**Canis lupus SRSF7 (Serine and arginine rich splicing factor 7)**

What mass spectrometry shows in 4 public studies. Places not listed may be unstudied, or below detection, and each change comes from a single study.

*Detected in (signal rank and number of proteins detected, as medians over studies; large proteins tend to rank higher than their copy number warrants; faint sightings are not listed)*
mammary tumor [rank 410 of 2000 (1 study)]
endothelial colony-forming cells [rank 860 of 7200 (1 study)]

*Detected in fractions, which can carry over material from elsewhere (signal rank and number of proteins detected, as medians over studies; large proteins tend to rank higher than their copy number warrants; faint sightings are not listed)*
duodenum, mucus [rank 330 of 3300 (1 study)]
ileum, mucus [rank 330 of 3100 (1 study)]
jejunum, mucus [rank 350 of 3500 (1 study)]
distal colon, mucus [rank 410 of 3600 (1 study)]
cecum, mucus [rank 450 of 2700 (1 study)]
proximal colon, mucus [rank 500 of 3200 (1 study)]
dog uterine stromal cells, extracellular vesicles [rank 650 of 2200 (1 study)]